Egl nine homolog 1 (EGLN1), Homo sapiens (entries 1 to 258 of 516)

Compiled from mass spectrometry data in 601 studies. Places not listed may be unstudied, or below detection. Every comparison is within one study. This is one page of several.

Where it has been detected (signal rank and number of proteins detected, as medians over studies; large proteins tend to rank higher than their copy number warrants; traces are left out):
- K029A cells | no. 450 of 6600 (1 study)
- Hep3B2.1-7 cells | no. 890 of 6600 (1 study)
- NCI-H929 cells | no. 1100 of 8500 (1 study)
- EBC-1 cells | no. 1100 of 7100 (1 study)
- Flp-In T-REx 293 cells | no. 1500 of 8300 (1 study)
- iPSC-derived retinal pigment epithelium | no. 1500 of 7600 (1 study)
- SNU-423 cells | no. 1500 of 6600 (1 study)
- A-498 cells | no. 1600 of 7400 (1 study)
- A549 cells (Homo sapiens with Simian adenovirus Y25 with Severe acute respiratory syndrome coronavirus 2) | no. 1500 of 6400 (1 study)
- endothelial colony forming cells | no. 1700 of 8300 (1 study)
- SK-N-SH cells (Homo sapiens with Severe acute respiratory syndrome coronavirus 2) | no. 1400 of 4600 (1 study)
- SNU-C5 cells (Homo sapiens with Escherichia coli) | no. 2000 of 9100 (1 study)
- prostate cancer organoids | no. 1800 of 7100 (1 study)
- A549-hACE2 cells | no. 1700 of 6700 (1 study)
- A549-hACE2 cells (Homo sapiens with Severe acute respiratory syndrome coronavirus 2) | no. 1800 of 6700 (1 study)
- SNU-C5 cells | no. 1900 of 8000 (1 study)
- RPMI-8226 cells | no. 1700 of 6200 (2 studies, 1700 to 1800)
- mammary epithelial and breast cancer cell lines | no. 1500 of 4300 (1 study)
- RCC4 cells | no. 1800 of 6300 (1 study)
- mesenchymal stem cells | no. 1900 of 6900 (2 studies, 1800 to 1900)
- A549-ACE2 cells | no. 1700 of 5700 (3 studies, 1700 to 2400)
- LM2 cells | no. 2000 of 7400 (1 study)
- blood outgrowth endothelial cells | no. 2100 of 8300 (1 study)
- telencephalic organoids | no. 1800 of 5900 (1 study)
- Merkel cell carcinoma xenograft tumor (Homo sapiens with Mus musculus) | no. 2400 of 11000 (1 study)
- A549-ACE2 cells (Homo sapiens with Severe acute respiratory syndrome-related coronavirus) | no. 1800 of 5700 (1 study)
- MRC-5 cells | no. 1800 of 5900 (1 study)
- A549 cells (Homo sapiens with Influenza A virus) | no. 2000 of 7100 (4 studies, 1800 to 2600)
- HUVEC-CS cells | no. 1900 of 5900 (1 study)
- high-grade glioma | no. 1700 of 4600 (1 study)
- granulosa cells | no. 1800 of 5200 (2 studies, 970 to 2600)
- A549 cells (Homo sapiens with Severe acute respiratory syndrome coronavirus 2) | no. 1700 of 4500 (3 studies, 1500 to 1800)
- HCCLM3 cells | no. 1900 of 5800 (1 study)
- neurons | no. 1900 of 5800 (1 study)
- OECM-1 cells | no. 2100 of 6700 (1 study)
- A549-ACE2 cells (Homo sapiens with Severe acute respiratory syndrome coronavirus 2) | no. 1900 of 5700 (3 studies, 1500 to 2500)
- liver endothelial cells | no. 2400 of 8400 (1 study)
- MRC-5 cells (Homo sapiens with Simian adenovirus Y25 with Severe acute respiratory syndrome coronavirus 2) | no. 2000 of 5900 (1 study)
- iPSC-derived neuronal cells | no. 2300 of 7600 (1 study)
- OPM-2 cells | no. 2300 of 8100 (1 study)
- midbrain organoids | no. 1700 of 4400 (2 studies, 960 to 2500)
- tumor | no. 2100 of 6200 (1 study)
- ovarian clear cell carcinoma cells | no. 2100 of 6100 (1 study)
- double-positive cells | no. 2000 of 5800 (1 study)
- A549 cells | no. 2200 of 6500 (23 studies, middle half 1500 to 2700)
- Mono-Mac-6 cells | no. 2100 of 6000 (1 study)
- Calu-3 cells (Homo sapiens with Severe acute respiratory syndrome coronavirus 2) | no. 2300 of 7400 (3 studies, 1900 to 5100)
- SK-MEL-28 cells | no. 2800 of 11000 (1 study)
- lung endothelial cells | no. 2500 of 8500 (1 study)
- cardiac endothelial cells | no. 2500 of 8400 (1 study)
- renal proximal tubular epithelial cells (Homo sapiens with BK polyomavirus) | no. 2400 of 7500 (1 study)
- melanoma | no. 2400 of 7400 (2 studies, 1800 to 2900)
- KM12C cells | no. 2300 of 6800 (1 study)
- AC16 cells (Homo sapiens with Severe acute respiratory syndrome coronavirus 2) | no. 1800 of 4400 (1 study)
- renal proximal tubular epithelial cells | no. 2400 of 7500 (1 study)
- iPSC-derived neural cells | no. 2600 of 8300 (1 study)
- placenta barrier model | no. 2400 of 7000 (1 study)
- ARPE-19 cells | no. 2300 of 6600 (2 studies, 1800 to 2800)
- GSC456 glioblastoma stem cells | no. 2400 of 7000 (1 study)
- A549 cells (Homo sapiens with Influenza B virus) | no. 2100 of 5300 (1 study)
- NALM-6 cells | no. 2600 of 8100 (1 study)
- JJN-3 cells | no. 2700 of 8400 (1 study)
- H226 cells | no. 1600 of 3100 (1 study)
- RC-K8 cells | no. 2600 of 7800 (1 study)
- HK-2 cells (Homo sapiens with Severe acute respiratory syndrome coronavirus 2) | no. 1900 of 4300 (1 study)
- brain | no. 2100 of 5100 (3 studies, 1400 to 3000)
- cancer cell lines | no. 2400 of 6900 (2 studies, 2400 to 2500)
- BT-549 cells | no. 2300 of 5900 (4 studies, 1400 to 2400)
- brain endothelial cells | no. 2700 of 8500 (1 study)
- intestinal organoid monolayers (Homo sapiens with microbial community) | no. 2400 of 6300 (1 study)
- MD55A3 cells | no. 2600 of 7700 (1 study)
- Flp-In 293 cells | no. 2600 of 7700 (1 study)
- pleura | no. 2200 of 5500 (1 study)
- RS4;11 cells | no. 2300 of 5800 (1 study)
- GP2d cells | no. 2300 of 6200 (1 study)
- D283 Med cells | no. 2900 of 9600 (1 study)
- aortic endothelial cells | no. 2400 of 6100 (2 studies, 2100 to 2600)
- OCI-AML2 cells | no. 2200 of 5200 (2 studies, 1400 to 3000)
- NCI-H1975 cells | no. 2700 of 7900 (1 study)
- HEK293 Flp-In cells | no. 2800 of 8400 (1 study)
- LS180 cells | no. 3200 of 11000 (1 study)
- MIA PaCa-2 cells | no. 2600 of 6800 (5 studies, 2200 to 5500)
- THP-1 cells | no. 2400 of 6100 (9 studies, middle half 1700 to 2600)
- Mast97 cells | no. 2900 of 8700 (1 study)
- pancreatic cancer cells | no. 2500 of 6300 (3 studies, 1200 to 2800)
- RKO cells | no. 2600 of 7100 (4 studies, 1700 to 4100)
- dermal microvascular endothelial cells | no. 2600 of 6700 (2 studies, 1500 to 3600)
- HFFF-TERT fibroblasts (Homo sapiens with Vaccinia virus) | no. 2600 of 6900 (2 studies, 1800 to 3500)
- 1BR3-hTERT cells | no. 2700 of 7400 (1 study)
- cardiac organoids | no. 2600 of 6600 (1 study)
- cultured breast cell line | no. 2700 of 6900 (1 study)
- SiHa cells (Homo sapiens with Human papillomavirus type 16) | no. 2000 of 3900 (1 study)
- skin-derived mast cells | no. 2000 of 4100 (1 study)
- KCNR cells | no. 3000 of 8700 (1 study)
- HEK293 cells | no. 2600 of 6900 (35 studies, middle half 2100 to 3400)
- hepatocyte spheroids | no. 1900 of 3700 (1 study)
- kidney endothelial cells | no. 3000 of 8500 (1 study)
- MM6 cells | no. 2500 of 5900 (1 study)
- AML cells | no. 2500 of 6200 (2 studies, 2500 to 2600)
- kidney tubules | no. 2300 of 5000 (1 study)
- Kasumi-1 cells | no. 2200 of 4500 (3 studies, 1700 to 3000)
- MOLT-4 cells | no. 2500 of 6100 (1 study)
- T-REx-293 cells | no. 2700 of 7100 (2 studies, 1800 to 3600)
- interventricular septum | no. 2400 of 5400 (1 study)
- OCI-Ly1 cells | no. 2900 of 7900 (1 study)
- bone marrow plasma cells | no. 2200 of 4400 (2 studies, 1700 to 2600)
- KM12 cells | no. 2400 of 5500 (2 studies, 1600 to 3300)
- HFFF-TERT fibroblasts | no. 2700 of 6900 (2 studies, 2100 to 3400)
- colon cancer cells | no. 2600 of 6100 (1 study)
- mesangial cells | no. 2800 of 6800 (1 study)
- Huh7 cells (Homo sapiens with SARS coronavirus) | no. 2700 of 6500 (1 study)
- WM-266-4 cells | no. 1700 of 2500 (1 study)
- hippocampus | no. 2200 of 4200 (3 studies, 1800 to 3400)
- QBI-293 cells | no. 2800 of 7000 (1 study)
- T47D cells | no. 2600 of 5800 (2 studies)
- liver | no. 2600 of 5600 (7 studies, 1400 to 3800)
- pancreatic cancer cell lines | no. 2000 of 3500 (1 study)
- myocardium | no. 2700 of 6000 (1 study)
- prefrontal cortex | no. 3200 of 8500 (1 study)
- NCI-H660 cells | no. 3400 of 9500 (1 study)
- SH-SY5Y cells | no. 3000 of 7500 (11 studies, middle half 2600 to 4000)
- pancreatic neuroendocrine neoplasm | no. 2900 of 7000 (1 study)
- OV81.2 cells | no. 3000 of 7200 (1 study)
- low-grade serous ovarian carcinoma cell lines | no. 2600 of 5500 (1 study)
- DAOY cells | no. 2700 of 5900 (2 studies, 2100 to 3300)
- HT-1080 cells | no. 3200 of 8200 (3 studies, 2500 to 3300)
- SK-N-BE(2) cells (Homo sapiens with Human alphaherpesvirus 3) | no. 2600 of 5600 (1 study)
- neutrophils | no. 2200 of 3900 (2 studies, 1500 to 3000)
- white matter | no. 2900 of 6900 (1 study)
- KG-1 cells | no. 2800 of 6000 (1 study)
- OCI-AML5 cells | no. 2700 of 5900 (1 study)
- HEK293T cells | no. 2700 of 5700 (32 studies, middle half 2100 to 3300)
- soleus muscle | no. 2500 of 4700 (2 studies, 2000 to 2900)
- intestinal epithelial cell monolayers | no. 2700 of 5500 (1 study)
- retinal pigment epithelium | no. 3100 of 7100 (1 study)
- GAMG cells | no. 3100 of 7400 (1 study)
- WM239A cells | no. 3100 of 7200 (1 study)
- MOLM-13 cells | no. 3200 of 7600 (2 studies, 2700 to 3600)
- liver spheroids | no. 2800 of 5900 (1 study)
- cerebral organoids | no. 3100 of 7200 (4 studies, 2600 to 3900)
- LM3 cells | no. 2700 of 5300 (1 study)
- Huh7 cells | no. 3200 of 7500 (8 studies, middle half 2700 to 3800)
- KM12SM cells | no. 3000 of 6700 (1 study)
- Panc 10.05 cells | no. 2700 of 5500 (1 study)
- HCT-15 cells | no. 2800 of 5900 (2 studies, 2000 to 3600)
- AGS cells | no. 2700 of 5300 (3 studies, 2200 to 3500)
- H1299 cells | no. 3200 of 7500 (2 studies, 2900 to 3500)
- BT-474 cells | no. 2900 of 6100 (3 studies, 2700 to 5200)
- MelJuSo cells | no. 3100 of 6700 (1 study)
- T cells | no. 2700 of 5100 (3 studies, 2600 to 3300)
- BT40 cells | no. 2600 of 4600 (1 study)
- induced neurons | no. 3300 of 7600 (3 studies, 2900 to 5200)
- HUVEC | no. 3300 of 7500 (4 studies, 2500 to 3900)
- cancer-associated fibroblasts | no. 3000 of 6400 (1 study)
- SW620 cells | no. 3200 of 7300 (2 studies, 2700 to 3700)
- primary hepatocytes | no. 2800 of 5400 (2 studies, 2600 to 2900)
- U251 cells | no. 3100 of 6600 (2 studies, 2200 to 3900)
- Ishikawa cells | no. 2800 of 5400 (2 studies, 2400 to 3100)
- LS1034 cells | no. 3400 of 7900 (1 study)
- adrenal gland | no. 3100 of 6900 (2 studies, 2900 to 3300)
- SK-N-BE(2) cells | no. 3100 of 6600 (2 studies, 2900 to 3300)
- SK-MEL-2 cells | no. 3100 of 6600 (1 study)
- A2780 cells | no. 3300 of 7600 (2 studies, 3300 to 3400)
- MNT-1 cells | no. 2900 of 5800 (2 studies, 1300 to 4600)
- TIG-3 cells | no. 3100 of 6700 (1 study)
- 1321N1 cells | no. 4000 of 11000 (1 study)
- glioma stem cells | no. 3600 of 8500 (2 studies, 3000 to 4100)
- MEL202 R625G-DEG cells | no. 3400 of 7900 (1 study)
- fibroblasts (Homo sapiens with Murine respirovirus) | no. 3300 of 7300 (1 study)
- low-density neutrophils | no. 2200 of 3200 (1 study)
- fibroblasts | no. 3300 of 7000 (2 studies, 3000 to 3500)
- SNU-387 cells | no. 3100 of 6300 (2 studies, 2000 to 4200)
- brain organoids (Homo sapiens with Oropouche virus) | no. 2800 of 5200 (1 study)
- neuroblastoma cells | no. 2400 of 3800 (1 study)
- KBM-7 cells | no. 3400 of 7500 (1 study)
- kidney tubular epithelial cells | no. 3700 of 9200 (1 study)
- SW480 cells | no. 3400 of 7400 (6 studies, 2100 to 6300)
- iPSC-derived neurons | no. 3400 of 7500 (4 studies, 2600 to 4200)
- T24 cells | no. 3400 of 7700 (2 studies, 2700 to 4200)
- Huh7 cells (Homo sapiens with MERS coronavirus) | no. 3300 of 6900 (1 study)
- iPSC-derived dopaminergic neurons | no. 3700 of 8800 (1 study)
- hTERT RPE-1 cells | no. 3500 of 7800 (2 studies, 3300 to 3700)
- HMC3 cells | no. 3500 of 8100 (2 studies, 3100 to 4000)
- SKOV3-IP1 cells | no. 3100 of 6300 (1 study)
- OVCAR-8 cells | no. 3100 of 6000 (1 study)
- metastatic pancreatic ductal adenocarcinoma tumor | no. 3300 of 7000 (1 study)
- SKM-1 cells | no. 3100 of 6000 (1 study)
- LP-1 cells | no. 3600 of 8100 (1 study)
- SEM cells | no. 3600 of 8100 (1 study)
- esophagus | no. 2700 of 4700 (2 studies, 2300 to 3200)
- A549 cells (Homo sapiens with Human adenovirus C serotype 5) | no. 3000 of 5600 (1 study)
- enteroids | no. 3200 of 6300 (1 study)
- lung microvascular endothelial cells | no. 2700 of 4600 (1 study)
- colon organoids | no. 3500 of 7500 (1 study)
- SW1990 cells | no. 3400 of 7000 (1 study)
- skin fibroblasts | no. 3200 of 6400 (2 studies, 2600 to 3800)
- CHME3 cells | no. 2500 of 3800 (1 study)
- Panc-1 cells | no. 3300 of 6600 (5 studies, 1500 to 4300)
- H441 cells | no. 3600 of 7700 (2 studies, 2300 to 4800)
- 22Rv1 cells | no. 2900 of 5200 (7 studies, 2200 to 4000)
- A375 cells | no. 3200 of 6200 (9 studies, middle half 2800 to 3600)
- left ventricle | no. 3000 of 5600 (4 studies, 2900 to 3100)
- ML-2 cells | no. 3100 of 5800 (1 study)
- KMS-34 cells | no. 2800 of 4700 (1 study)
- skeletal muscle | no. 2700 of 4400 (4 studies, 2000 to 3400)
- cerebral cortex | no. 3100 of 5600 (3 studies, 2000 to 3500)
- iPSC-derived microglia | no. 3400 of 6700 (2 studies, 3000 to 3800)
- MDA-MB-468 cells | no. 3800 of 8200 (2 studies, 3600 to 3900)
- iPSC-derived midbrain dopaminergic neurons | no. 3400 of 6800 (2 studies, 3000 to 3900)
- A375R cells | no. 3100 of 5600 (1 study)
- NCI-H2030 cells | no. 3300 of 6200 (1 study)
- cortical organoids | no. 2900 of 4900 (3 studies, 2200 to 3100)
- temporal cortex | no. 3100 of 5300 (1 study)
- MCF7 and T47D cells | no. 3600 of 7400 (1 study)
- HCT116 cells | no. 3400 of 6700 (16 studies, middle half 3200 to 3800)
- iPSC-derived endothelial cells | no. 3400 of 6700 (1 study)
- LNCaP cells | no. 3700 of 7700 (2 studies, 3200 to 4200)
- U-87 MG cells | no. 3700 of 7900 (2 studies, 3700 to 3800)
- MV4-11 cells | no. 3500 of 6700 (5 studies, 2600 to 3800)
- coronary artery smooth muscle cells | no. 2700 of 4000 (1 study)
- AsPC-1 cells | no. 3500 of 6700 (1 study)
- lymphoma cell lines | no. 4000 of 9100 (1 study)
- Huh7 xenograft tumor (Homo sapiens with Mus musculus) | no. 2800 of 4400 (1 study)
- K562 cells | no. 3700 of 7500 (11 studies, middle half 3300 to 4200)
- iPSC-derived midbrain progenitor cells | no. 3500 of 6700 (1 study)
- hippocampal graft (Homo sapiens with Mus musculus) | no. 3700 of 7600 (1 study)
- NCI-H1568 cells | no. 3600 of 7200 (1 study)
- MDA-MB-231-LM2 cells | no. 3200 of 5600 (1 study)
- SK-BR-3 cells | no. 3200 of 5600 (1 study)
- HFFF-TERT fibroblasts (Homo sapiens with Human betaherpesvirus 5) | no. 3600 of 7000 (2 studies, 2400 to 4800)
- AC16 cells | no. 3400 of 6500 (2 studies, 3000 to 3800)
- substantia nigra | no. 3100 of 5200 (1 study)
- luminal progenitor cells | no. 3300 of 5800 (1 study)
- iPSC-derived cortical neurons | no. 3200 of 5500 (2 studies, 3000 to 3400)
- MAST109 cells | no. 4000 of 8700 (1 study)
- DU145 cells | no. 3400 of 6200 (2 studies, 3300 to 3500)
- PC-3 cells | no. 3600 of 7200 (6 studies, 2700 to 4100)
- MDA-MB-231 cells | no. 3500 of 6400 (14 studies, middle half 3000 to 3700)
- CD34+ hematopoietic stem/progenitor cells | no. 3600 of 7000 (1 study)
- HepAD38 cells | no. 2900 of 4400 (1 study)
- iPSC-derived macrophages | no. 3700 of 7200 (2 studies)
- blood neutrophils | no. 2900 of 4500 (3 studies, 2400 to 3100)
- BLM cells | no. 3800 of 7700 (1 study)
- right atrium | no. 3200 of 5200 (2 studies, 2800 to 3500)
- pericytes (Homo sapiens with Human immunodeficiency virus 1 with Severe acute respiratory syndrome coronavirus 2) | no. 3500 of 6500 (1 study)
- pancreatic islets | no. 3300 of 5800 (2 studies, 2100 to 4600)
- MM.1S cells | no. 3600 of 6800 (5 studies, 2900 to 4000)
- PNT1A cells | no. 3200 of 5300 (1 study)
- HaCaT cells (Homo sapiens with Human alphaherpesvirus 1) | no. 3300 of 5800 (1 study)
- HAP1 cells | no. 3700 of 7100 (9 studies, middle half 3400 to 4200)
- HFFF-TERT fibroblasts (Homo sapiens with human cytomegalovirus) | no. 3800 of 7300 (1 study)
- JHOC-5 cells | no. 3700 of 6900 (2 studies, 3000 to 4300)
- anterior lens capsule | no. 3300 of 5500 (1 study)
- MFM223 and MDA-MB-231 cells | no. 3700 of 6900 (1 study)
- MCF10A cells | no. 3800 of 7200 (5 studies, 2900 to 4300)
- lung tumor | no. 3600 of 6800 (2 studies, 3000 to 4200)
- SK-OV-3 cells | no. 2900 of 4400 (2 studies, 2500 to 3400)
- lung | no. 4200 of 8800 (3 studies, 2200 to 5300)